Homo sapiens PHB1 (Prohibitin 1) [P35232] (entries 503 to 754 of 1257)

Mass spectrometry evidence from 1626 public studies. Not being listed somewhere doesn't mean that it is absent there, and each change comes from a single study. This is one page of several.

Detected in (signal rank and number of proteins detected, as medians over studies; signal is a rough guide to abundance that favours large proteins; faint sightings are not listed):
* PEER cells  #260 of 3400 (1 study)
* A549-hACE2 cells (Homo sapiens with Severe acute respiratory syndrome coronavirus 2)  #360 of 6700 (1 study)
* pluripotent stem cell-derived neurons  #280 of 4100 (1 study)
* LOUCY cells  #270 of 3600 (1 study)
* ascending colon  #210 of 2300 (1 study)
* cultured adipocytes  #350 of 6000 (1 study)
* nasal epithelium ALI culture  #290 of 4300 (1 study)
* A549-ACE2 cells (Homo sapiens with Severe acute respiratory syndrome-related coronavirus)  #340 of 5700 (1 study)
* iPSC-derived neural stem cells (Homo sapiens with Dengue virus)  #170 of 1500 (1 study)
* lung microvascular endothelial cells  #300 of 4600 (1 study)
* Hs 766T cells  #220 of 2400 (2 studies, 210 to 230)
* oral squamous cell carcinoma tissue  #190 of 1700 (1 study)
* T-ALL cells  #310 of 4800 (2 studies, 180 to 450)
* WM-266-4 cells  #220 of 2500 (1 study)
* NCI-H1975 cells  #340 of 5500 (2 studies, 290 to 390)
* regulatory T cells  #250 of 3100 (1 study)
* hippocampus  #300 of 4100 (4 studies, 130 to 330)
* cortical plate  #230 of 2600 (1 study)
* pancreatic tumor  #330 of 5100 (4 studies, 280 to 780)
* dermal lymphatic endothelial cells  #320 of 4600 (1 study)
* NCI-H660 cells  #450 of 9500 (1 study)
* THP-1 cells (Homo sapiens with Semliki Forest virus)  #330 of 4900 (1 study)
* SGBS preadipocytes  #240 of 2600 (1 study)
* SEM cells  #420 of 8100 (1 study)
* CD4+CCR6+ T cells  #330 of 5000 (1 study)
* pelvis  #340 of 5400 (1 study)
* BJ-5ta cells  #370 of 6400 (1 study)
* 143B cells  #310 of 4500 (1 study)
* iPSC-derived neural stem cells  #180 of 1500 (1 study)
* HaCaT cells  #220 of 2300 (10 studies, middle half 140 to 300)
* bone marrow mesenchymal stromal cells  #330 of 4800 (2 studies, 320 to 340)
* HK-2 cells (Homo sapiens with Severe acute respiratory syndrome coronavirus 2)  #310 of 4300 (1 study)
* Ewing sarcoma xenograft tumors (Homo sapiens with Mus musculus)  #350 of 5600 (1 study)
* ABC-1 cells  #270 of 3300 (1 study)
* Huh7 cells (Homo sapiens with Severe acute respiratory syndrome coronavirus 2)  #360 of 5900 (2 studies, 350 to 380)
* iPSC-derived neural stem cells (Homo sapiens with Zika virus)  #180 of 1500 (1 study)
* vertebra bone marrow  #350 of 5400 (1 study)
* vertebral bone  #90 of 360 (1 study)
* HCC38 cells  #150 of 960 (1 study)
* pancreatic neuroendocrine neoplasm  #400 of 7000 (1 study)
* Caki-2 cells  #220 of 2100 (2 studies, 170 to 270)
* LNCaP AI cells  #400 of 6700 (1 study)
* kidney organoids  #300 of 3800 (2 studies, 290 to 310)
* iPSC-derived neural cells  #440 of 8300 (1 study)
* iPSC-derived astrocytes  #400 of 6800 (4 studies, 76 to 1300)
* RERF-LC-KJ cells  #280 of 3300 (1 study)
* THP-1 cells (Homo sapiens with Mycobacterium marinum)  #270 of 3100 (1 study)
* premotor cortex  #300 of 3700 (1 study)
* umbilical vein endothelial cells  #310 of 4100 (6 studies, 130 to 390)
* HepaRG cells  #230 of 2200 (3 studies, 120 to 320)
* telencephalic organoids  #380 of 5900 (1 study)
* HBEC3-KT cells  #330 of 4600 (1 study)
* SUP-T1 cells  #260 of 2700 (2 studies, 230 to 290)
* epidermis of skin equivalent  #300 of 3700 (1 study)
* Huh7 cells (Homo sapiens with Zika virus)  #210 of 1800 (1 study)
* skeletal muscle fibers  #230 of 2200 (7 studies, 200 to 500)
* glioblastoma tumor  #280 of 3100 (1 study)
* bone marrow  #310 of 3800 (2 studies, 240 to 380)
* AsPC-1 cells  #320 of 4000 (3 studies, 200 to 590)
* brain organoids (Homo sapiens with Oropouche virus)  #360 of 5200 (1 study)
* KARPAS-45 cells  #290 of 3400 (1 study)
* neuroepithelial stem cells  #280 of 3200 (1 study)
* dermal fibroblasts  #370 of 5300 (10 studies, middle half 290 to 460)
* A-498 cells  #370 of 5300 (2 studies, 350 to 380)
* low-grade serous ovarian carcinoma cell lines  #370 of 5500 (1 study)
* right atrial appendage  #320 of 3900 (1 study)
* kidney tubulointerstitium  #420 of 6800 (1 study)
* air-liquid interface bronchial epithelial cultures (Homo sapiens with Rhinovirus C)  #220 of 1900 (1 study)
* metastatic tumor  #230 of 2100 (1 study)
* KGN cells  #330 of 4100 (3 studies, 240 to 450)
* A549 cells (Homo sapiens with Severe acute respiratory syndrome coronavirus 2)  #330 of 4100 (4 studies, 170 to 690)
* monocytes  #280 of 2900 (4 studies, 110 to 360)
* hESC-derived organoids  #440 of 7200 (1 study)
* synovial membrane  #430 of 7000 (1 study)
* neural progenitor cells  #320 of 4000 (4 studies, 150 to 460)
* ECRF24 cells  #300 of 3300 (1 study)
* CCRF-CEM cells  #310 of 3600 (1 study)
* hepatic progenitor cells  #300 of 3400 (1 study)
* gastric tumor stroma  #200 of 1500 (1 study)
* iPSC-derived astrocytes (Homo sapiens with JC polyomavirus)  #450 of 7600 (1 study)
* SW1990 cells  #440 of 7000 (1 study)
* GP2d cells  #410 of 6200 (1 study)
* HPB-ALL cells  #300 of 3200 (1 study)
* SNU-387 cells  #420 of 6300 (2 studies, 210 to 620)
* ERα-CALUX cells  #360 of 4700 (1 study)
* JSQ-3 cells  #300 of 3300 (1 study)
* mesenchymal stem cells  #360 of 4800 (4 studies, 110 to 500)
* pancreatic stroma  #240 of 2000 (1 study)
* umbilical cord blood  #250 of 2200 (1 study)
* neural retina  #150 of 810 (1 study)
* SU-DIPGXIII cells  #270 of 2600 (1 study)
* iPSC-derived cardioids  #360 of 4600 (1 study)
* bone marrow plasma cells  #380 of 4900 (2 studies, 310 to 440)
* Tig120 fibroblasts  #320 of 3500 (1 study)
* PC-3 and PC-3M cells  #280 of 2600 (1 study)
* cerebellum  #330 of 3700 (5 studies, 250 to 400)
* tumor  #420 of 6200 (1 study)
* muscle-tendon tissue  #300 of 3000 (1 study)
* H292 cells  #220 of 1700 (1 study)
* hematopoietic stem cells  #320 of 3500 (1 study)
* trophoblast stem cells  #390 of 5200 (2 studies, 240 to 550)
* luminal progenitor cells  #420 of 5800 (1 study)
* brain parenchyma  #130 of 570 (1 study)
* prostate  #280 of 2500 (5 studies, 75 to 480)
* spinal cord  #160 of 820 (1 study)
* thoracic aorta  #460 of 6800 (1 study)
* THP-1 cells  #370 of 4400 (19 studies, middle half 270 to 460)
* triple-negative breast cancer cells  #260 of 2300 (1 study)
* ileum  #330 of 3500 (1 study)
* embryonic stem cells  #470 of 7100 (6 studies, 71 to 4100)
* bone marrow reticulocytes  #230 of 1700 (1 study)
* olfactory neuroepithelial cells  #300 of 2900 (1 study)
* testicular peritubular cells  #280 of 2600 (2 studies, 250 to 320)
* U1 cells (Homo sapiens with Human immunodeficiency virus 1)  #450 of 6400 (1 study)
* Ishikawa cells  #410 of 5400 (2 studies, 350 to 480)
* urothelial tumoroids  #350 of 3800 (1 study)
* MOLT-16 cells  #330 of 3400 (1 study)
* H226 cells  #320 of 3100 (1 study)
* double-positive cells  #430 of 5800 (1 study)
* Jurkat cells  #430 of 5600 (19 studies, middle half 340 to 620)
* occipital cortex  #350 of 3800 (1 study)
* monocyte-derived macrophages  #360 of 3900 (10 studies, middle half 270 to 420)
* adipocytes  #350 of 3700 (2 studies, 200 to 500)
* medial ganglionic eminence  #160 of 760 (1 study)
* HSB-2 cells  #330 of 3300 (1 study)
* WPMY-1 cells  #320 of 3100 (1 study)
* AC16 cells (Homo sapiens with Severe acute respiratory syndrome coronavirus 2)  #380 of 4400 (1 study)
* OV81.2 cells  #490 of 7200 (1 study)
* HFFF2 cells (Homo sapiens with Human betaherpesvirus 5)  #480 of 6800 (1 study)
* midbrain organoids  #380 of 4400 (2 studies, 230 to 540)
* striatum  #170 of 840 (1 study)
* urinary bladder  #320 of 3100 (2 studies, 55 to 590)
* carotid atherosclerotic plaque  #320 of 3000 (2 studies, 280 to 350)
* hTERT RPE-1 cells  #490 of 7100 (3 studies, 430 to 540)
* ventricular zone  #300 of 2600 (1 study)
* urothelial tumor cells  #360 of 3700 (1 study)
* head and neck squamous cell carcinoma tumor  #560 of 9200 (1 study)
* neurons  #440 of 5800 (1 study)
* nasal mucosa  #290 of 2400 (2 studies, 190 to 390)
* ileal surface epithelium  #190 of 1100 (1 study)
* bile duct  #310 of 2800 (2 studies, 71 to 550)
* breast  #280 of 2300 (6 studies, 210 to 440)
* temporal lobe  #360 of 3800 (1 study)
* testis  #370 of 3900 (2 studies, 210 to 530)
* WI-38 cells  #300 of 2500 (1 study)
* SCC13 cells  #390 of 4400 (1 study)
* intervertebral disc  #220 of 1400 (1 study)
* coronary artery endothelial cells  #370 of 3900 (4 studies, 120 to 590)
* RPTEC/TERT1 cells  #340 of 3300 (2 studies, 340 to 350)
* SNU-C5 cells  #530 of 8000 (1 study)
* teratoma  #350 of 3400 (1 study)
* SNU-C5 cells (Homo sapiens with Escherichia coli)  #570 of 9100 (1 study)
* pancreatic ductal adenocarcinoma cells  #230 of 1400 (1 study)
* lateral ganglionic eminence  #170 of 770 (1 study)
* lung  #330 of 3100 (11 studies, middle half 220 to 390)
* exocrine pancreas  #460 of 5800 (2 studies, 380 to 540)
* A549 cells (Homo sapiens with Simian adenovirus Y25 with Severe acute respiratory syndrome coronavirus 2)  #480 of 6400 (1 study)
* kidney stone  #120 of 400 (1 study)
* neuroblastoma cells  #320 of 2700 (2 studies, 240 to 390)
* lung alveoli  #250 of 1700 (1 study)
* MCF7 and T47D cells  #530 of 7400 (1 study)
* brainstem  #390 of 4000 (1 study)
* frontal cortex  #370 of 3500 (6 studies, 100 to 900)
* retina  #400 of 4100 (2 studies, 250 to 540)
* skin fibroblasts  #400 of 4100 (9 studies, middle half 330 to 730)
* HFFF-TERT fibroblasts (Homo sapiens with human cytomegalovirus)  #470 of 5800 (1 study)
* synovial fibroblasts  #400 of 4100 (2 studies, 220 to 580)
* CFPAC-1 cells  #290 of 2200 (2 studies, 240 to 340)
* esophagus  #330 of 2800 (6 studies, 130 to 460)
* bronchial epithelial cells (Homo sapiens with Severe acute respiratory syndrome coronavirus 2)  #460 of 5400 (1 study)
* MDA-MB-468 cells  #480 of 5600 (5 studies, 220 to 830)
* articular cartilage  #400 of 3800 (2 studies)
* endometrial stromal cells  #230 of 1300 (1 study)
* bronchial epithelial cells (Homo sapiens with Severe acute respiratory syndrome-related coronavirus)  #480 of 5400 (1 study)
* HFFF-TERT fibroblasts (Homo sapiens with Vaccinia virus)  #540 of 6900 (2 studies, 300 to 780)
* ovarian clear cell carcinoma cells  #510 of 6100 (1 study)
* low-density neutrophils  #370 of 3200 (1 study)
* H1975 cells  #360 of 3000 (1 study)
* circulating osteoprogenitor cells  #350 of 2900 (1 study)
* osteoblasts  #550 of 7100 (1 study)
* dental pulp stem cells  #430 of 4400 (1 study)
* iPSC-derived retinal pigment epithelium  #570 of 7600 (1 study)
* HPAF-II cells  #340 of 2700 (3 studies, 97 to 420)
* colon submucosa/wall  #360 of 3000 (1 study)
* skeletal muscle  #300 of 2100 (17 studies, middle half 260 to 350)
* OKF6/TERT1 cells  #430 of 4100 (1 study)
* ALL-SIL cells  #380 of 3300 (1 study)
* QH cells  #400 of 3500 (1 study)
* HFFF-TERT fibroblasts  #550 of 6900 (2 studies, 310 to 800)
* THP-1 macrophages (Homo sapiens with Vaccinia virus)  #570 of 7200 (1 study)
* SiHa cells (Homo sapiens with Human papillomavirus type 16)  #420 of 3900 (1 study)
* myotubes  #340 of 2500 (3 studies, 180 to 660)
* dermis  #320 of 2300 (3 studies, 200 to 330)
* meningioma  #220 of 1100 (3 studies, 190 to 300)
* soleus muscle  #470 of 4700 (2 studies, 240 to 700)
* ARPE-19 cells  #560 of 6600 (2 studies, 340 to 770)
* BJ fibroblasts  #340 of 2500 (1 study)
* HLE-B3 cells  #470 of 4600 (1 study)
* oral squamous cell carcinoma  #470 of 4600 (1 study)
* dorsal subventricular zone  #200 of 770 (1 study)
* mesangial cells  #580 of 6800 (1 study)
* NCM460 cells  #260 of 1300 (1 study)
* frontal lobe  #380 of 3000 (1 study)
* LM3 cells  #520 of 5300 (1 study)
* ACH-3P cells  #360 of 2600 (1 study)
* bone marrow stromal stem cells  #430 of 3700 (1 study)
* platelets  #400 of 3100 (7 studies, 310 to 890)
* TIG-3 cells  #580 of 6700 (1 study)
* motor cortex  #400 of 3000 (1 study)
* tubulointerstitium  #260 of 1300 (1 study)
* pelvis bone marrow  #530 of 5500 (1 study)
* cerebellar white matter  #220 of 890 (1 study)
* maternal-fetal contact region  #250 of 1200 (1 study)
* LN-18 cells  #350 of 2300 (1 study)
* esophageal epithelium  #360 of 2500 (1 study)
* aortic endothelial cells  #570 of 6100 (2 studies, 250 to 890)
* cartilage chondrocytes  #410 of 3100 (1 study)
* BT-474 cells  #550 of 5600 (3 studies, 160 to 930)
* mitral valve  #400 of 3000 (1 study)
* subplate  #210 of 830 (1 study)
* menstrual blood-derived mesenchymal stem cells  #260 of 1300 (1 study)
* brain capillary  #150 of 390 (1 study)
* sperm  #430 of 3300 (8 studies, middle half 320 to 550)
* glomeruli  #300 of 1600 (3 studies, 270 to 320)
* trigeminal ganglion  #360 of 2300 (1 study)
* NB1 cells  #690 of 8300 (2 studies, 220 to 1200)
* BT-549 cells  #580 of 5900 (4 studies, 340 to 1100)
* uterosacral ligament  #220 of 870 (1 study)
* SK-OV-3 cells  #450 of 3400 (6 studies, 110 to 500)
* HFF-1 cells (Homo sapiens with Monkeypox virus)  #420 of 3000 (1 study)
* 1BR3-hTERT cells  #660 of 7400 (1 study)
* type 1 skeletal muscle fibers  #330 of 1900 (1 study)
* bone marrow mesenchymal progenitor cells  #450 of 3500 (1 study)
* epidermis  #330 of 1900 (5 studies, 120 to 400)
* SUIT-2.028 cells  #320 of 1700 (1 study)
* oocytes  #340 of 1900 (1 study)
* kidney tubular epithelial cells  #750 of 9200 (1 study)
* bone marrow stromal cells  #410 of 2800 (2 studies, 350 to 470)
* retinal pigment epithelium  #660 of 7100 (1 study)
* white matter  #350 of 2000 (6 studies, 180 to 700)
* subcutaneous adipose tissue  #440 of 3100 (4 studies, 300 to 560)
* 3D bone model  #460 of 3300 (1 study)
* RD cells (Homo sapiens with Enterovirus A71)  #400 of 2600 (1 study)
* tonsil  #470 of 3600 (2 studies, 400 to 540)
* NBL-S cells  #490 of 3900 (1 study)
* differentiated SH-SY5Y cells  #290 of 1300 (1 study)
* HFF cells infected with parasites (Toxoplasma gondii with Homo sapiens)  #500 of 4000 (1 study)
* monocyte-derived dendritic cells  #370 of 2100 (1 study)
* podocytes  #410 of 2700 (2 studies, 260 to 570)
* skeletal muscle myotubes  #470 of 3400 (2 studies, 280 to 660)
* lung airway cells  #310 of 1500 (1 study)
* SW480 and SW620 cells  #490 of 3700 (1 study)